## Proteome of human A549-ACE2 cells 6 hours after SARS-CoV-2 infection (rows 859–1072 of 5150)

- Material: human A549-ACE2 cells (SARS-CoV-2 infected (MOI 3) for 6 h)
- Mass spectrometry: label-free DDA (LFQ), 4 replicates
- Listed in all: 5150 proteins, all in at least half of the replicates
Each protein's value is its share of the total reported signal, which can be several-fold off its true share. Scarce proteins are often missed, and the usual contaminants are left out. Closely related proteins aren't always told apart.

- Prefoldin subunit 2 (PFDN2) [Q9UHV9] | 0.017%
- Protein SON (SON) [P18583] | 0.017%
- Ribosome biogenesis protein BRX1 homolog (BRIX1) [Q8TDN6] | 0.017%
- Stathmin (STMN1) [P16949] | 0.017%
- Uridine-cytidine kinase 2 (UCK2) [Q9BZX2] | 0.017%
- Polyadenylate-binding protein 2 (PABPN1/BCL2L2) [Q86U42] | 0.017%
- Mitochondrial import receptor subunit TOM40 homolog (TOMM40) [O96008] | 0.017%
- Glutamine--fructose-6-phosphate aminotransferase [isomerizing] 1 (GFPT1) [Q06210] | 0.017%
- Tumor protein D54 (TPD52L2) [O43399] | 0.017%
- WD40 repeat-containing protein SMU1 (SMU1) [Q2TAY7] | 0.017%
- Presequence protease, mitochondrial (PITRM1) [Q5JRX3] | 0.017%
- Cytochrome c1, heme protein, mitochondrial (CYC1) [P08574] | 0.017%
- ATP-dependent RNA helicase DDX19A (DDX19A) [Q9NUU7] | 0.017%
- Mitogen-activated protein kinase 1 (MAPK1) [P28482] | 0.017%
- Importin subunit alpha-3 (KPNA4) [O00629] | 0.017%
- ATP-binding cassette sub-family F member 1 (ABCF1) [Q8NE71] | 0.017%
- Pre-mRNA-processing factor 40 homolog A (PRPF40A) [O75400] | 0.017%
- Cytochrome c oxidase subunit 2 (MT-CO2) [P00403] | 0.017%
- N-alpha-acetyltransferase 10 (NAA10) [P41227] | 0.017%
- Large proline-rich protein BAG6 (BAG6) [P46379] | 0.017%
- Developmentally-regulated GTP-binding protein 1 (DRG1) [Q9Y295] | 0.017%
- Hexokinase-1 (HK1) [P19367] | 0.017%
- Dynamin-1-like protein (DNM1L) [O00429] | 0.017%
- Proteasome subunit beta type-6 (PSMB6) [P28072] | 0.017%
- Transcription elongation regulator 1 (TCERG1) [O14776] | 0.017%
- UBX domain-containing protein 1 (UBXN1) [Q04323] | 0.017%
- Beta-catenin-like protein 1 (CTNNBL1) [Q8WYA6] | 0.017%
- Protein dpy-30 homolog (DPY30) [Q9C005] | 0.017%
- High mobility group protein B2 (HMGB2) [P26583] | 0.017%
- Electrogenic aspartate/glutamate antiporter SLC25A13, mitochondrial (SLC25A13) [Q9UJS0] | 0.017%
- Eukaryotic translation initiation factor 6 (EIF6) [P56537] | 0.017%
- Mitochondrial 2-oxoglutarate/malate carrier protein (SLC25A11) [Q02978] | 0.017%
- Nuclear pore complex protein Nup155 (NUP155) [O75694] | 0.017%
- Signal recognition particle receptor subunit beta (SRPRB) [Q9Y5M8] | 0.017%
- Uroporphyrinogen decarboxylase (UROD) [P06132] | 0.017%
- Coronin-1C (CORO1C) [Q9ULV4] | 0.017%
- Replication protein A 14 kDa subunit (RPA3) [P35244] | 0.017%
- Prefoldin subunit 3 (VBP1) [P61758] | 0.017%
- Platelet-activating factor acetylhydrolase IB subunit alpha1 (PAFAH1B3) [Q15102] | 0.016%
- Aldehyde dehydrogenase X, mitochondrial (ALDH1B1) [P30837] | 0.016%
- RNA-binding protein 12 (RBM12) [Q9NTZ6] | 0.016%
- Kinesin-like protein KIF11 (KIF11) [P52732] | 0.016%
- Epoxide hydrolase 1 (EPHX1) [P07099] | 0.016%
- ATP synthase peripheral stalk subunit d, mitochondrial (ATP5PD) [O75947] | 0.016%
- STE20-like serine/threonine-protein kinase (SLK) [Q9H2G2] | 0.016%
- Chloride intracellular channel protein 4 (CLIC4) [Q9Y696] | 0.016%
- Serine/threonine-protein kinase PAK 2 (PAK2) [Q13177] | 0.016%
- Cytoplasmic dynein 1 light intermediate chain 1 (DYNC1LI1) [Q9Y6G9] | 0.016%
- NSFL1 cofactor p47 (NSFL1C) [Q9UNZ2] | 0.016%
- ATP-dependent RNA helicase DDX42 (DDX42) [Q86XP3] | 0.016%
- BUB3-interacting and GLEBS motif-containing protein ZNF207 (ZNF207) [O43670] | 0.016%
- Tubulin-folding cofactor B (TBCB) [Q99426] | 0.016%
- Glycogen phosphorylase, brain form (PYGB) [P11216] | 0.016%
- Cleavage stimulation factor subunit 2 (CSTF2) [P33240] | 0.016%
- Far upstream element-binding protein 3 (FUBP3) [Q96I24] | 0.016%
- Integrin beta-1 (ITGB1) [P05556] | 0.016%
- Uridine 5'-monophosphate synthase (UMPS) [P11172] | 0.016%
- UDP-N-acetylglucosamine--peptide N-acetylglucosaminyltransferase 110 kDa subunit (OGT) [O15294] | 0.016%
- Growth factor receptor-bound protein 2 (GRB2) [P62993] | 0.016%
- Vesicle-fusing ATPase (NSF) [P46459] | 0.016%
- Hydroxymethylglutaryl-CoA synthase, cytoplasmic (HMGCS1) [Q01581] | 0.016%
- U1 small nuclear ribonucleoprotein C (SNRPC) [P09234] | 0.016%
- Lon protease homolog, mitochondrial (LONP1) [P36776] | 0.016%
- Small ribosomal subunit protein eS27 (RPS27) [P42677] | 0.016%
- Vesicular integral-membrane protein VIP36 (LMAN2) [Q12907] | 0.016%
- Translin-associated protein X (TSNAX) [Q99598] | 0.016%
- Nucleosome assembly protein 1-like 4 (NAP1L4) [Q99733] | 0.016%
- ADP-ribosylation factor 4 (ARF4) [P18085] | 0.016%
- Cysteine-rich protein 1 (CRIP1) [P50238] | 0.016%
- Histone H1.10 (H1-10) [Q92522] | 0.016%
- Midasin (MDN1) [Q9NU22] | 0.016%
- Alkyldihydroxyacetonephosphate synthase, peroxisomal (AGPS) [O00116] | 0.016%
- mRNA turnover protein 4 homolog (MRTO4) [Q9UKD2] | 0.016%
- Synapse-associated protein 1 (SYAP1) [Q96A49] | 0.016%
- Nuclear pore complex protein Nup98-Nup96 (NUP98) [P52948] | 0.015%
- Medium-chain specific acyl-CoA dehydrogenase, mitochondrial (ACADM) [P11310] | 0.015%
- Ubiquitin-like modifier-activating enzyme 6 (UBA6) [A0AVT1] | 0.015%
- Cullin-1 (CUL1) [Q13616] | 0.015%
- Small nuclear ribonucleoprotein F (SNRPF) [P62306] | 0.015%
- Guanine nucleotide-binding protein-like 3 (GNL3) [Q9BVP2] | 0.015%
- Catenin delta-1 (CTNND1) [O60716] | 0.015%
- Double-stranded RNA-binding protein Staufen homolog 1 (STAU1) [O95793] | 0.015%
- Methionine aminopeptidase 1 (METAP1) [P53582] | 0.015%
- SRA stem-loop-interacting RNA-binding protein, mitochondrial (SLIRP) [Q9GZT3] | 0.015%
- Glutaminase kidney isoform, mitochondrial (GLS) [O94925] | 0.015%
- Peptidyl-prolyl cis-trans isomerase NIMA-interacting 1 (PIN1) [Q13526] | 0.015%
- Synaptic vesicle membrane protein VAT-1 homolog (VAT1) [Q99536] | 0.015%
- RNA-binding protein RO60 (RO60) [P10155] | 0.015%
- ATP synthase F(1) complex subunit gamma, mitochondrial (ATP5F1C) [P36542] | 0.015%
- Proteasome subunit beta type-3 (PSMB3) [P49720] | 0.015%
- Perilipin-3 (PLIN3) [O60664] | 0.015%
- DNA repair protein RAD50 (RAD50) [Q92878] | 0.015%
- Ubiquitin carboxyl-terminal hydrolase 39 (USP39) [Q53GS9] | 0.015%
- Ubiquitin carboxyl-terminal hydrolase 9X (USP9X) [Q93008] | 0.015%
- (E3-independent) E2 ubiquitin-conjugating enzyme (UBE2O) [Q9C0C9] | 0.015%
- Protein SGT1 homolog (SUGT1) [Q9Y2Z0] | 0.015%
- Unconventional myosin-Ic (MYO1C) [O00159] | 0.015%
- Mini-chromosome maintenance complex-binding protein (MCMBP) [Q9BTE3] | 0.015%
- Importin-9 (IPO9) [Q96P70] | 0.015%
- N-alpha-acetyltransferase 50 (NAA50) [Q9GZZ1] | 0.015%
- Annexin A7 (ANXA7) [P20073] | 0.015%
- SAP domain-containing ribonucleoprotein (SARNP) [P82979] | 0.015%
- Prefoldin subunit 5 (PFDN5) [Q99471] | 0.015%
- Eukaryotic translation initiation factor 2A (EIF2A) [Q9BY44] | 0.015%
- Thymidylate kinase (DTYMK) [P23919] | 0.015%
- Signal transducer and activator of transcription 1-alpha/beta (STAT1) [P42224] | 0.015%
- Cytochrome b-c1 complex subunit Rieske, mitochondrial (UQCRFS1/UQCRFS1P1) [P47985] | 0.015%
- Enhancer of mRNA-decapping protein 4 (EDC4) [Q6P2E9] | 0.015%
- EH domain-containing protein 1 (EHD1) [Q9H4M9] | 0.015%
- Pescadillo homolog (PES1) [O00541] | 0.015%
- Peptidyl-prolyl cis-trans isomerase D (PPID) [Q08752] | 0.015%
- L-aminoadipate-semialdehyde dehydrogenase-phosphopantetheinyl transferase (AASDHPPT) [Q9NRN7] | 0.015%
- Alpha-soluble NSF attachment protein (NAPA) [P54920] | 0.014%
- Elongation factor G, mitochondrial (GFM1) [Q96RP9] | 0.014%
- Nucleolysin TIAR (TIAL1) [Q01085] | 0.014%
- Peptidyl-prolyl cis-trans isomerase NIMA-interacting 4 (PIN4) [Q9Y237] | 0.014%
- Calcium-regulated heat-stable protein 1 (CARHSP1) [Q9Y2V2] | 0.014%
- Cathepsin D (CTSD) [P07339] | 0.014%
- 5'-nucleotidase domain-containing protein 1 (NT5DC1) [Q5TFE4] | 0.014%
- Protein enabled homolog (ENAH) [Q8N8S7] | 0.014%
- Myoferlin (MYOF) [Q9NZM1] | 0.014%
- Protein canopy homolog 2 (CNPY2) [Q9Y2B0] | 0.014%
- RNA-binding protein FUS (FUS) [P35637] | 0.014%
- Paraspeckle component 1 (PSPC1) [Q8WXF1] | 0.014%
- Aspartate--tRNA ligase, mitochondrial (DARS2) [Q6PI48] | 0.014%
- UMP-CMP kinase (CMPK1) [P30085] | 0.014%
- Exosome complex component 10 (EXOSC10) [Q01780] | 0.014%
- NADH-ubiquinone oxidoreductase 75 kDa subunit, mitochondrial (NDUFS1) [P28331] | 0.014%
- Condensin complex subunit 3 (NCAPG) [Q9BPX3] | 0.014%
- Reticulocalbin-2 (RCN2) [Q14257] | 0.014%
- Glutamate-rich WD repeat-containing protein 1 (GRWD1) [Q9BQ67] | 0.014%
- Ataxin-2-like protein (ATXN2L) [Q8WWM7] | 0.014%
- Emerin (EMD) [P50402] | 0.014%
- Actin-related protein 2/3 complex subunit 4 (ARPC4) [P59998] | 0.014%
- Acylglycerol kinase, mitochondrial (AGK) [Q53H12] | 0.014%
- Probable rRNA-processing protein EBP2 (EBNA1BP2) [Q99848] | 0.014%
- Thioredoxin-related transmembrane protein 1 (TMX1) [Q9H3N1] | 0.014%
- THO complex subunit 3 (THOC3) [Q96J01] | 0.014%
- Centromere protein P (CENPP) [Q6IPU0] | 0.014%, detected in 2 of 4
- Serine/threonine-protein kinase VRK1 (VRK1) [Q99986] | 0.014%
- Cell division cycle and apoptosis regulator protein 1 (CCAR1) [Q8IX12] | 0.014%
- Malignant T-cell-amplified sequence 1 (MCTS1) [Q9ULC4] | 0.014%
- Mediator of DNA damage checkpoint protein 1 (MDC1) [Q14676] | 0.014%
- 4-trimethylaminobutyraldehyde dehydrogenase (ALDH9A1) [P49189] | 0.014%
- Splicing factor 3B subunit 5 (SF3B5) [Q9BWJ5] | 0.014%
- Kinesin light chain 1 (KLC1) [Q07866] | 0.014%
- DNA-directed RNA polymerases I, II, and III subunit RPABC1 (POLR2E) [P19388] | 0.014%
- Metastasis-associated protein MTA2 (MTA2) [O94776] | 0.014%
- Mitochondrial carrier homolog 2 (MTCH2) [Q9Y6C9] | 0.014%
- Delta(3,5)-Delta(2,4)-dienoyl-CoA isomerase, mitochondrial (ECH1) [Q13011] | 0.014%
- Protein S100-A10 (S100A10) [P60903] | 0.014%
- Ribonucleoprotein PTB-binding 1 (RAVER1) [Q8IY67] | 0.014%
- TIP41-like protein (TIPRL) [O75663] | 0.014%
- Protein FAM50A (FAM50A) [Q14320] | 0.014%
- Sorcin (SRI) [P30626] | 0.014%
- Coiled-coil domain-containing protein 124 (CCDC124) [Q96CT7] | 0.014%
- Histone H2B type 3-B (H2BC26) [Q8N257] | 0.014%, detected in 2 of 4
- Quinone oxidoreductase (CRYZ) [Q08257] | 0.013%
- Peptidyl-prolyl cis-trans isomerase FKBP10 (FKBP10) [Q96AY3] | 0.013%
- Splicing factor 3A subunit 2 (SF3A2) [Q15428] | 0.013%
- 26S proteasome non-ATPase regulatory subunit 14 (PSMD14) [O00487] | 0.013%
- Multifunctional methyltransferase subunit TRM112-like protein (TRMT112) [Q9UI30] | 0.013%
- Isopentenyl-diphosphate Delta-isomerase 1 (IDI1) [Q13907] | 0.013%
- Tubulin alpha-4A chain (TUBA4A) [P68366] | 0.013%
- Heterogeneous nuclear ribonucleoprotein H2 (HNRNPH2) [P55795] | 0.013%
- Charged multivesicular body protein 4b (CHMP4B) [Q9H444] | 0.013%
- Clathrin light chain A (CLTA) [P09496] | 0.013%
- Vesicle-associated membrane protein-associated protein A (VAPA) [Q9P0L0] | 0.013%
- Nucleoplasmin-3 (NPM3) [O75607] | 0.013%
- Cytochrome c (CYCS) [P99999] | 0.013%
- Bystin (BYSL) [Q13895] | 0.013%
- NF-kappa-B-repressing factor (NKRF) [O15226] | 0.013%
- Crk-like protein (CRKL) [P46109] | 0.013%
- NADH dehydrogenase [ubiquinone] iron-sulfur protein 3, mitochondrial (NDUFS3) [O75489] | 0.013%
- DNA fragmentation factor subunit alpha (DFFA) [O00273] | 0.013%
- Gem-associated protein 5 (GEMIN5) [Q8TEQ6] | 0.013%
- Sorting nexin-2 (SNX2) [O60749] | 0.013%
- Sterol carrier protein 2 (SCP2) [P22307] | 0.013%
- Coactosin-like protein (COTL1) [Q14019] | 0.013%
- Insulin receptor substrate 4 (IRS4) [O14654] | 0.013%
- Methylosome protein WDR77 (WDR77) [Q9BQA1] | 0.013%
- Thioredoxin-like protein 1 (TXNL1) [O43396] | 0.013%
- DNA-directed RNA polymerases I and III subunit RPAC1 (POLR1C) [O15160] | 0.013%
- COP9 signalosome complex subunit 1 (GPS1) [Q13098] | 0.013%
- Transcription elongation factor SPT5 (SUPT5H) [O00267] | 0.013%
- Mitochondrial import inner membrane translocase subunit TIM50 (TIMM50) [Q3ZCQ8] | 0.013%
- DNA-directed RNA polymerase II subunit RPB2 (POLR2B) [P30876] | 0.013%
- Tubulin-specific chaperone E (TBCE) [Q15813] | 0.013%
- CCR4-NOT transcription complex subunit 1 (CNOT1) [A5YKK6] | 0.013%
- PHD finger protein 6 (PHF6) [Q8IWS0] | 0.013%
- Nuclear pore complex protein Nup133 (NUP133) [Q8WUM0] | 0.013%
- Isocitrate dehydrogenase [NAD] subunit beta, mitochondrial (IDH3B) [O43837] | 0.013%
- Delta(14)-sterol reductase LBR (LBR) [Q14739] | 0.013%
- Sterol-4-alpha-carboxylate 3-dehydrogenase, decarboxylating (NSDHL) [Q15738] | 0.013%
- Pre-rRNA-processing protein TSR1 homolog (TSR1) [Q2NL82] | 0.013%
- Small ribosomal subunit protein uS14 (RPS29) [P62273] | 0.013%
- Twinfilin-2 (TWF2) [Q6IBS0] | 0.013%
- Xaa-Pro dipeptidase (PEPD) [P12955] | 0.013%
- Low molecular weight phosphotyrosine protein phosphatase (ACP1) [P24666] | 0.013%
- Serine/arginine-rich splicing factor 10 (SRSF10) [O75494] | 0.013%
- Proteasome activator complex subunit 2 (PSME2) [Q9UL46] | 0.013%
- Oxygen-dependent coproporphyrinogen-III oxidase, mitochondrial (CPOX) [P36551] | 0.013%
- Inosine triphosphate pyrophosphatase (ITPA) [Q9BY32] | 0.013%
- NADPH--cytochrome P450 reductase (POR) [P16435] | 0.013%
- Nardilysin (NRDC) [O43847] | 0.013%
- Calcium homeostasis endoplasmic reticulum protein (CHERP) [Q8IWX8] | 0.013%
- Small nuclear ribonucleoprotein-associated proteins B and B' (SNRPB/SNRPN) [P14678] | 0.013%
- H/ACA ribonucleoprotein complex subunit DKC1 (DKC1) [O60832] | 0.013%
- Glutamine amidotransferase-like class 1 domain-containing protein 3, mitochondrial (GATD3) [P0DPI2] | 0.013%
- Sorting nexin-5 (SNX5) [Q9Y5X3] | 0.013%
- DNA topoisomerase 2-beta (TOP2B) [Q02880] | 0.012%
- Tubulin gamma-1 chain (TUBG1/TUBG2) [P23258] | 0.012%
- Lysosome-associated membrane glycoprotein 2 (LAMP2) [P13473] | 0.012%
- Kynureninase (KYNU) [Q16719] | 0.012%